== Protein abundance in freshly isolated naive mouse lymph node B cells (1 to 287 of 6036) ==

B cells were purified from mouse lymph nodes and analysed straight away, without any culture or stimulation. Naive B cells are small, quiescent cells with little cytoplasm that have not yet met antigen. This page ranks the proteins they contain.

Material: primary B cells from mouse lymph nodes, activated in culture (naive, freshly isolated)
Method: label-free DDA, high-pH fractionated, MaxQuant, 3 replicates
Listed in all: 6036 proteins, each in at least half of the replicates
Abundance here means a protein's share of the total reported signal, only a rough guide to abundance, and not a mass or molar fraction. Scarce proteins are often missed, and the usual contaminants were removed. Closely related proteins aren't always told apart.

H4c1 (Histone H4) [P62806] — 6.8%
Actb (Actin, cytoplasmic 1) [P60710] — 5.6%
H1-2 (Histone H1.2) [P15864] — 5.4%
H3c2 (Histone H3.2) [P84228] — 4.3%
H2bc18 (Histone H2B type 2-B) [Q64525] — 3.7%
Hist1h2af/Hist1h2ap/Hist1h2ao/… (Histone H2A type 1-F) [Q8CGP5] — 2.2%
H1-5 (Histone H1.5) [P43276] — 1.3%
H1-4 (Histone H1.4) [P43274] — 1.3%
Coro1a (Coronin-1A) [O89053] — 0.99%
H1-3 (Histone H1.3) [P43277] — 0.84%
Myh9 (Myosin-9) [Q8VDD5] — 0.81%
Lcp1 (Plastin-2) [Q61233] — 0.67%
Lmnb1 (Lamin-B1) [P14733] — 0.66%
Msn (Moesin) [P26041] — 0.63%
Cfl1 (Cofilin-1) [P18760] — 0.62%
Eef1a1 (Elongation factor 1-alpha 1) [P10126] — 0.61%
Hmgb1 (High mobility group protein B1) [P63158] — 0.58%
Hnrnpa3 (Heterogeneous nuclear ribonucleoprotein A3) [Q8BG05] — 0.45%
Vim (Vimentin) [P20152] — 0.42%
Flna (Filamin-A) [Q8BTM8] — 0.41%
Hnrnpa2b1 (Heterogeneous nuclear ribonucleoproteins A2/B1) [O88569] — 0.41%
Ppia (Peptidyl-prolyl cis-trans isomerase A) [P17742] — 0.38%
Tpm3 (Tropomyosin alpha-3 chain) [P21107] — 0.37%
H1-1 (Histone H1.1) [P43275] — 0.36%
Arhgdib (Rho GDP-dissociation inhibitor 2) [Q61599] — 0.36%
Macroh2a1 (Core histone macro-H2A.1) [Q9QZQ8] — 0.36%
Hspa8 (Heat shock cognate 71 kDa protein) [P63017] — 0.35%
Tkt (Transketolase) [P40142] — 0.34%
Hnrnpu (Heterogeneous nuclear ribonucleoprotein U) [Q8VEK3] — 0.34%
Eno1 (Alpha-enolase) [P17182] — 0.33%
Samhd1 (Deoxynucleoside triphosphate triphosphohydrolase SAMHD1) [Q60710] — 0.33%
Serpinb1a (Leukocyte elastase inhibitor A) [Q9D154] — 0.33%
Atp5f1a (ATP synthase F(1) complex subunit alpha, mitochondrial) [Q03265] — 0.33%
Hsp90ab1 (Heat shock protein HSP 90-beta) [P11499] — 0.32%
Ywhaz (14-3-3 protein zeta/delta) [P63101] — 0.3%
Rps27a (Ubiquitin-ribosomal protein eS31 fusion protein) [P62983] — 0.3%
Parp1 (Poly [ADP-ribose] polymerase 1) [P11103] — 0.3%
Pfn1 (Profilin-1) [P62962] — 0.29%
Hmgb2 (High mobility group protein B2) [P30681] — 0.29%
Mdh2 (Malate dehydrogenase, mitochondrial) [P08249] — 0.29%
Hnrnpk (Heterogeneous nuclear ribonucleoprotein K) [P61979] — 0.28%
Iqgap1 (Ras GTPase-activating-like protein IQGAP1) [Q9JKF1] — 0.27%
Hnrnpm (Heterogeneous nuclear ribonucleoprotein M) [Q9D0E1] — 0.26%
Hnrnpd (Heterogeneous nuclear ribonucleoprotein D0) [Q60668] — 0.26%
Taldo1 (Transaldolase) [Q93092] — 0.25%
Slc25a5 (ADP/ATP translocase 2) [P51881] — 0.25%
Ptpn6 (Tyrosine-protein phosphatase non-receptor type 6) [P29351] — 0.24%
Washc4 (WASH complex subunit 4) [Q3UMB9] — 0.24%
Anxa6 (Annexin A6) [P14824] — 0.24%
Ncl (Nucleolin) [P09405] — 0.23%
Pkm (Pyruvate kinase PKM) [P52480] — 0.23%
Ptma (Prothymosin alpha) [P26350] — 0.23%
Atp5f1b (ATP synthase F(1) complex catalytic subunit beta, mitochondrial) [P56480] — 0.22%
Eef2 (Elongation factor 2) [P58252] — 0.22%
Chd2 (Chromodomain-helicase-DNA-binding protein 2) [E9PZM4] — 0.22%
Actr3 (Actin-related protein 3) [Q99JY9] — 0.22%
Wdr1 (WD repeat-containing protein 1) [O88342] — 0.21%
Tubb4b (Tubulin beta-4B chain) [P68372] — 0.21%
Tln1 (Talin-1) [P26039] — 0.21%
Cltc (Clathrin heavy chain 1) [Q68FD5] — 0.21%
Gapdh (Glyceraldehyde-3-phosphate dehydrogenase) [P16858] — 0.2%
Calr (Calreticulin) [P14211] — 0.2%
Ddx5 (Probable ATP-dependent RNA helicase DDX5) [Q61656] — 0.2%
Mdh1 (Malate dehydrogenase, cytoplasmic) [P14152] — 0.18%
Sptan1 (Spectrin alpha chain, non-erythrocytic 1) [P16546] — 0.18%
Pdia3 (Protein disulfide-isomerase A3) [P27773] — 0.18%
Sptbn1 (Spectrin beta chain, non-erythrocytic 1) [Q62261] — 0.17%
Hnrnpa1 (Heterogeneous nuclear ribonucleoprotein A1) [P49312] — 0.17%
Tuba1b (Tubulin alpha-1B chain) [P05213] — 0.17%
Anp32a (Acidic leucine-rich nuclear phosphoprotein 32 family member A) [O35381] — 0.16%
Ahcy (Adenosylhomocysteinase) [P50247] — 0.16%
Uba1 (Ubiquitin-like modifier-activating enzyme 1) [Q02053] — 0.16%
Sfpq (Splicing factor, proline- and glutamine-rich) [Q8VIJ6] — 0.16%
H2az2/H2az1 (Histone H2A.V) [Q3THW5] — 0.16%
Cap1 (Adenylyl cyclase-associated protein 1) [P40124] — 0.16%
Prdx1 (Peroxiredoxin-1) [P35700] — 0.16%
Arpc1b (Actin-related protein 2/3 complex subunit 1B) [Q9WV32] — 0.16%
Ptprc (Receptor-type tyrosine-protein phosphatase C) [P06800] — 0.16%
Rac1/Rac3 (Ras-related C3 botulinum toxin substrate 1) [P63001] — 0.16%
Arhgdia (Rho GDP-dissociation inhibitor 1) [Q99PT1] — 0.16%
Aldh2 (Aldehyde dehydrogenase, mitochondrial) [P47738] — 0.16%
Aldoa (Fructose-bisphosphate aldolase A) [P05064] — 0.16%
Cd74 (H-2 class II histocompatibility antigen gamma chain) [P04441] — 0.15%
Hspa5 (Endoplasmic reticulum chaperone BiP) [P20029] — 0.15%
Rps3 (Small ribosomal subunit protein uS3) [P62908] — 0.14%
Dhx9 (ATP-dependent RNA helicase A) [O70133] — 0.14%
Nme1 (Nucleoside diphosphate kinase A) [P15532] — 0.14%
Lsp1 (Lymphocyte-specific protein 1) [P19973] — 0.14%
Pml (Protein PML) [Q60953] — 0.14%
Ldha (L-lactate dehydrogenase A chain) [P06151] — 0.14%
Hp1bp3 (Heterochromatin protein 1-binding protein 3) [Q3TEA8] — 0.14%
Vars1 (Valine--tRNA ligase) [Q9Z1Q9] — 0.13%
Pyhin1/Ifi214 (Pyrin and HIN domain-containing protein 1) [Q8BV49] — 0.13%
Lbr (Delta(14)-sterol reductase LBR) [Q3U9G9] — 0.13%
Ddx39b (Spliceosome RNA helicase Ddx39b) [Q9Z1N5] — 0.13%
Gdi2 (Rab GDP dissociation inhibitor beta) [Q61598] — 0.13%
Rcc2 (Protein RCC2) [Q8BK67] — 0.13%
Hnrnpf (Heterogeneous nuclear ribonucleoprotein F) [Q9Z2X1] — 0.13%
Rhoa/Rhoc (Transforming protein RhoA) [Q9QUI0] — 0.13%
Numa1 (Nuclear mitotic apparatus protein 1) [E9Q7G0] — 0.13%
Akr1b1 (Aldo-keto reductase family 1 member B1) [P45376] — 0.12%
Snx2 (Sorting nexin-2) [Q9CWK8] — 0.12%
Hspd1 (60 kDa heat shock protein, mitochondrial) [P63038] — 0.12%
H2-D1 (H-2 class I histocompatibility antigen, D-B alpha chain) [P01899] — 0.12%
Prpf8 (Pre-mRNA-processing-splicing factor 8) [Q99PV0] — 0.11%
Arpc2 (Actin-related protein 2/3 complex subunit 2) [Q9CVB6] — 0.11%
Irag2 (Inositol 1,4,5-triphosphate receptor associated 2) [Q60664] — 0.11%
Tmsb4x (Thymosin beta-4) [P20065] — 0.11%
Psme1 (Proteasome activator complex subunit 1) [P97371] — 0.11%
Rps4x (Small ribosomal subunit protein eS4) [P62702] — 0.11%
Park7 (Parkinson disease protein 7 homolog) [Q99LX0] — 0.11%
Ran (GTP-binding nuclear protein Ran) [P62827] — 0.11%
Top2b (DNA topoisomerase 2-beta) [Q64511] — 0.11%
Nono (Non-POU domain-containing octamer-binding protein) [Q99K48] — 0.11%
Cotl1 (Coactosin-like protein) [Q9CQI6] — 0.11%
Hsp90b1 (Endoplasmin) [P08113] — 0.11%
Rps3a (Small ribosomal subunit protein eS1) [P97351] — 0.11%
Cs (Citrate synthase, mitochondrial) [Q9CZU6] — 0.11%
Hnrnpl (Heterogeneous nuclear ribonucleoprotein L) [Q8R081] — 0.1%
Pgk1 (Phosphoglycerate kinase 1) [P09411] — 0.1%
Aco2 (Aconitate hydratase, mitochondrial) [Q99KI0] — 0.1%
Dync1h1 (Cytoplasmic dynein 1 heavy chain 1) [Q9JHU4] — 0.1%
Dock2 (Dedicator of cytokinesis protein 2) [Q8C3J5] — 0.1%
Il16 (Pro-interleukin-16) [O54824] — 0.1%
Hcls1 (Hematopoietic lineage cell-specific protein) [P49710] — 0.1%
Srsf1 (Serine/arginine-rich splicing factor 1) [Q6PDM2] — 0.1%
Vcp (Transitional endoplasmic reticulum ATPase) [Q01853] — 0.1%
Swap70 (Switch-associated protein 70) [Q6A028] — 0.1%
Hnrnpul2 (Heterogeneous nuclear ribonucleoprotein U-like protein 2) [Q00PI9] — 0.1%
Cct3 (T-complex protein 1 subunit gamma) [P80318] — 0.099%
Atp2a3 (Sarcoplasmic/endoplasmic reticulum calcium ATPase 3) [Q64518] — 0.099%
Syk (Tyrosine-protein kinase SYK) [P48025] — 0.098%
Clic1 (Chloride intracellular channel protein 1) [Q9Z1Q5] — 0.098%
Tufm (Elongation factor Tu, mitochondrial) [Q8BFR5] — 0.097%
Snrnp200 (U5 small nuclear ribonucleoprotein 200 kDa helicase) [Q6P4T2] — 0.096%
Esyt1 (Extended synaptotagmin-1) [Q3U7R1] — 0.095%
Snx5 (Sorting nexin-5) [Q9D8U8] — 0.095%
Ezr (Ezrin) [P26040] — 0.094%
Nop56 (Nucleolar protein 56) [Q9D6Z1] — 0.094%
Rpl6 (Large ribosomal subunit protein eL6) [P47911] — 0.093%
Eif4a3 (Eukaryotic initiation factor 4A-III) [Q91VC3] — 0.092%
Cdc42 (Cell division control protein 42 homolog) [P60766] — 0.092%
Hnrnpa0 (Heterogeneous nuclear ribonucleoprotein A0) [Q9CX86] — 0.092%
Actn4 (Alpha-actinin-4) [P57780] — 0.091%
Actr2 (Actin-related protein 2) [P61161] — 0.091%
Cct8 (T-complex protein 1 subunit theta) [P42932] — 0.09%
Npm1 (Nucleophosmin) [Q61937] — 0.09%
Cbx3 (Chromobox protein homolog 3) [P23198] — 0.089%
Rbmxl1 (RNA binding motif protein, X-linked-like-1) [Q91VM5] — 0.089%
Acsf2 (Medium-chain acyl-CoA ligase ACSF2, mitochondrial) [Q8VCW8] — 0.088%
Capzb (F-actin-capping protein subunit beta) [P47757] — 0.087%
Tcof1 (Treacle protein) [O08784] — 0.086%
Hmgn2 (Non-histone chromosomal protein HMG-17) [P09602] — 0.085%
Hspe1 (10 kDa heat shock protein, mitochondrial) [Q64433] — 0.085%
Rpl3 (Large ribosomal subunit protein uL3) [P27659] — 0.084%
Hnrnpc (Heterogeneous nuclear ribonucleoproteins C1/C2) [Q9Z204] — 0.084%
Hnrnph1 (Heterogeneous nuclear ribonucleoprotein H) [O35737] — 0.084%
Arpc3 (Actin-related protein 2/3 complex subunit 3) [Q9JM76] — 0.084%
Hsp90aa1 (Heat shock protein HSP 90-alpha) [P07901] — 0.084%
Rack1 (Small ribosomal subunit protein RACK1) [P68040] — 0.083%
Sod1 (Superoxide dismutase [Cu-Zn]) [P08228] — 0.082%
Gimap4 (GTPase IMAP family member 4) [Q99JY3] — 0.081%
Gnai2 (Guanine nucleotide-binding protein G(i) subunit alpha-2) [P08752] — 0.081%
Fermt3 (Fermitin family homolog 3) [Q8K1B8] — 0.08%
Plcg2 (1-phosphatidylinositol 4,5-bisphosphate phosphodiesterase gamma-2) [Q8CIH5] — 0.079%
Got2 (Aspartate aminotransferase, mitochondrial) [P05202] — 0.079%
Hspa4 (Heat shock 70 kDa protein 4) [Q61316] — 0.079%
Inpp5d (Phosphatidylinositol 3,4,5-trisphosphate 5-phosphatase 1) [Q9ES52] — 0.078%
Sf3b1 (Splicing factor 3B subunit 1) [Q99NB9] — 0.077%
Rplp2 (Large ribosomal subunit protein P2) [P99027] — 0.077%
Dek (Protein DEK) [Q7TNV0] — 0.077%
Sf3b3 (Splicing factor 3B subunit 3) [Q921M3] — 0.077%
Rps11 (Small ribosomal subunit protein uS17) [P62281] — 0.077%
Stip1 (Stress-induced-phosphoprotein 1) [Q60864] — 0.077%
Pds5a (Sister chromatid cohesion protein PDS5 homolog A) [Q6A026] — 0.077%
Eftud2 (116 kDa U5 small nuclear ribonucleoprotein component) [O08810] — 0.076%
Trim28 (Transcription intermediary factor 1-beta) [Q62318] — 0.076%
Glud1 (Glutamate dehydrogenase 1, mitochondrial) [P26443] — 0.076%
Lta4h (Leukotriene A-4 hydrolase) [P24527] — 0.076%
Pdia4 (Protein disulfide-isomerase A4) [P08003] — 0.075%
Atic (Bifunctional purine biosynthesis protein ATIC) [Q9CWJ9] — 0.075%
Csk (Tyrosine-protein kinase CSK) [P41241] — 0.075%
Sarnp (SAP domain-containing ribonucleoprotein) [Q9D1J3] — 0.074%
Rhog (Rho-related GTP-binding protein RhoG) [P84096] — 0.074%
Smc1a (Structural maintenance of chromosomes protein 1A) [Q9CU62] — 0.074%
Rps16 (Small ribosomal subunit protein uS9) [P14131] — 0.073%
Nop58 (Nucleolar protein 58) [Q6DFW4] — 0.073%
Arpc4 (Actin-related protein 2/3 complex subunit 4) [P59999] — 0.072%
Ighm (Immunoglobulin heavy constant mu) [P01872] — 0.072%
Lmnb2 (Lamin-B2) [P21619] — 0.071%
Cse1l (Exportin-2) [Q9ERK4] — 0.071%
Ptbp3 (Polypyrimidine tract-binding protein 3) [Q8BHD7] — 0.071%
Cct2 (T-complex protein 1 subunit beta) [P80314] — 0.07%
Ddx21 (Nucleolar RNA helicase 2) [Q9JIK5] — 0.069%
Pabpc1 (Polyadenylate-binding protein 1) [P29341] — 0.069%
Cyrib (CYFIP-related Rac1 interactor B) [Q921M7] — 0.069%
Hcfc1 (Host cell factor 1) [Q61191] — 0.068%
Tpi1 (Triosephosphate isomerase) [P17751] — 0.068%
Hadha (Trifunctional enzyme subunit alpha, mitochondrial) [Q8BMS1] — 0.068%
Rac2 (Ras-related C3 botulinum toxin substrate 2) [Q05144] — 0.067%
Arhgef1 (Rho guanine nucleotide exchange factor 1) [Q61210] — 0.067%
Bin1 (Myc box-dependent-interacting protein 1) [O08539] — 0.066%
Cct4 (T-complex protein 1 subunit delta) [P80315] — 0.065%
H2-Ab1 (H-2 class II histocompatibility antigen, A beta chain) [P14483] — 0.065%
Gpd1l (Glycerol-3-phosphate dehydrogenase 1-like protein) [Q3ULJ0] — 0.065%
Dnajc9 (DnaJ homolog subfamily C member 9) [Q91WN1] — 0.065%
Fh (Fumarate hydratase, mitochondrial) [P97807] — 0.065%
Vdac2 (Non-selective voltage-gated ion channel VDAC2) [Q60930] — 0.064%
Dhx15 (ATP-dependent RNA helicase DHX15) [O35286] — 0.064%
Fmnl1 (Formin-like protein 1) [Q9JL26] — 0.064%
Psma1 (Proteasome subunit alpha type-1) [Q9R1P4] — 0.064%
Srsf7 (Serine/arginine-rich splicing factor 7) [Q8BL97] — 0.063%
Fbl (rRNA 2'-O-methyltransferase fibrillarin) [P35550] — 0.063%
Stat1 (Signal transducer and activator of transcription 1) [P42225] — 0.063%
Myo1g (Unconventional myosin-Ig) [Q5SUA5] — 0.062%
Rab7a (Ras-related protein Rab-7a) [P51150] — 0.062%
Tcp1 (T-complex protein 1 subunit alpha) [P11983] — 0.062%
Rpl10a (Large ribosomal subunit protein uL1) [P53026] — 0.062%
Tagln2 (Transgelin-2) [Q9WVA4] — 0.061%
Ppp2r1a (Serine/threonine-protein phosphatase 2A 65 kDa regulatory subunit A alpha isoform) [Q76MZ3] — 0.061%
Ube2i (SUMO-conjugating enzyme UBC9) [P63280] — 0.061%
Rpl27 (Large ribosomal subunit protein eL27) [P61358] — 0.061%
Arf1/Arf3 (ADP-ribosylation factor 1) [P84078] — 0.061%
Eif5a (Eukaryotic translation initiation factor 5A-1) [P63242] — 0.061%
Srsf2 (Serine/arginine-rich splicing factor 2) [Q62093] — 0.06%
Ptk2b (Protein-tyrosine kinase 2-beta) [Q9QVP9] — 0.06%
Smarca5 (SWI/SNF-related matrix-associated actin-dependent regulator of chromatin subfamily A member 5) [Q91ZW3] — 0.059%
Khsrp (Far upstream element-binding protein 2) [Q3U0V1] — 0.059%
Rbm14 (RNA-binding protein 14) [Q8C2Q3] — 0.059%
Cct5 (T-complex protein 1 subunit epsilon) [P80316] — 0.059%
Hspa9 (Stress-70 protein, mitochondrial) [P38647] — 0.059%
Hmga1 (High mobility group protein HMG-I/HMG-Y) [P17095] — 0.059%
Smc3 (Structural maintenance of chromosomes protein 3) [Q9CW03] — 0.058%
Tmpo (Lamina-associated polypeptide 2, isoforms alpha/zeta) [Q61033] — 0.058%
Pebp1 (Phosphatidylethanolamine-binding protein 1) [P70296] — 0.058%
Lasp1 (LIM and SH3 domain protein 1) [Q61792] — 0.057%
Sub1 (Activated RNA polymerase II transcriptional coactivator p15) [P11031] — 0.057%
Rps13 (Small ribosomal subunit protein uS15) [P62301] — 0.057%
Cand1 (Cullin-associated NEDD8-dissociated protein 1) [Q6ZQ38] — 0.057%
Ppp1ca (Serine/threonine-protein phosphatase PP1-alpha catalytic subunit) [P62137] — 0.057%
Dcps (m7GpppX diphosphatase) [Q9DAR7] — 0.057%
Psma7 (Proteasome subunit alpha type-7) [Q9Z2U0] — 0.056%
Srsf3 (Serine/arginine-rich splicing factor 3) [P84104] — 0.056%
Hdgf (Hepatoma-derived growth factor) [P51859] — 0.056%
Dars1 (Aspartate--tRNA ligase, cytoplasmic) [Q922B2] — 0.056%
Hnrnpab (Heterogeneous nuclear ribonucleoprotein A/B) [Q99020] — 0.056%
Rpn1 (Dolichyl-diphosphooligosaccharide--protein glycosyltransferase subunit 1) [Q91YQ5] — 0.056%
Wdfy4 (WD repeat- and FYVE domain-containing protein 4) [E9Q2M9] — 0.056%
Arhgap45 (Rho GTPase-activating protein 45) [Q3TBD2] — 0.056%
Acly (ATP-citrate synthase) [Q91V92] — 0.055%
Dock8 (Dedicator of cytokinesis protein 8) [Q8C147] — 0.055%
Smchd1 (Structural maintenance of chromosomes flexible hinge domain-containing protein 1) [Q6P5D8] — 0.055%
Eml4 (Echinoderm microtubule-associated protein-like 4) [Q3UMY5] — 0.055%
Rap1b (Ras-related protein Rap-1b) [Q99JI6] — 0.055%
Rps2 (Small ribosomal subunit protein uS5) [P25444] — 0.055%
Sf3a1 (Splicing factor 3A subunit 1) [Q8K4Z5] — 0.054%
Dbnl (Drebrin-like protein) [Q62418] — 0.054%
Apex1 (DNA repair nuclease/redox regulator APEX1) [P28352] — 0.054%
Rplp0 (Large ribosomal subunit protein uL10) [P14869] — 0.053%
Acat1 (Acetyl-CoA acetyltransferase, mitochondrial) [Q8QZT1] — 0.053%
Gsn (Gelsolin) [P13020] — 0.053%
Matr3 (Matrin-3) [Q8K310] — 0.053%
Sfn (14-3-3 protein sigma) [O70456] — 0.052%
Adh5 (Alcohol dehydrogenase class-3) [P28474] — 0.052%
Cct6a (T-complex protein 1 subunit zeta) [P80317] — 0.052%
Cnn2 (Calponin-2) [Q08093] — 0.052%
Rab11b (Ras-related protein Rab-11B) [P46638] — 0.052%
Rps18 (Small ribosomal subunit protein uS13) [P62270] — 0.052%
Pcbp2 (Poly(rC)-binding protein 2) [Q61990] — 0.052%
Smarcc2 (SWI/SNF complex subunit SMARCC2) [Q6PDG5] — 0.051%
Tpm4 (Tropomyosin alpha-4 chain) [Q6IRU2] — 0.051%
Phb1 (Prohibitin 1) [P67778] — 0.051%
Sdha (Succinate dehydrogenase [ubiquinone] flavoprotein subunit, mitochondrial) [Q8K2B3] — 0.05%
P4hb (Protein disulfide-isomerase) [P09103] — 0.05%
Syncrip (Heterogeneous nuclear ribonucleoprotein Q) [Q7TMK9] — 0.05%
Ap1b1 (AP-1 complex subunit beta-1) [O35643] — 0.05%
Ephx1 (Epoxide hydrolase 1) [Q9D379] — 0.05%
Cox4i1 (Cytochrome c oxidase subunit 4 isoform 1, mitochondrial) [P19783] — 0.05%
Pfas (Phosphoribosylformylglycinamidine synthase) [Q5SUR0] — 0.05%
Ddx17 (Probable ATP-dependent RNA helicase DDX17) [Q501J6] — 0.05%
Eif4a1 (Eukaryotic initiation factor 4A-I) [P60843] — 0.05%
Capg (Macrophage-capping protein) [P24452] — 0.049%
Gpi (Glucose-6-phosphate isomerase) [P06745] — 0.049%
Rpl5 (Large ribosomal subunit protein uL18) [P47962] — 0.049%
Uggt1 (UDP-glucose:glycoprotein glucosyltransferase 1) [Q6P5E4] — 0.049%
Dpysl2 (Dihydropyrimidinase-related protein 2) [O08553] — 0.049%
Fubp1 (Far upstream element-binding protein 1) [Q91WJ8] — 0.049%

Core histones and linker histone H1 variants sit at the top alongside cytoplasmic actin, as expected for small resting lymphocytes with compact chromatin and scant cytoplasm. Leukocyte-restricted proteins such as coronin-1A, plastin-2, Rho GDP-dissociation inhibitor 2 and the phosphatase SHP-1 (Ptpn6) are among the most abundant.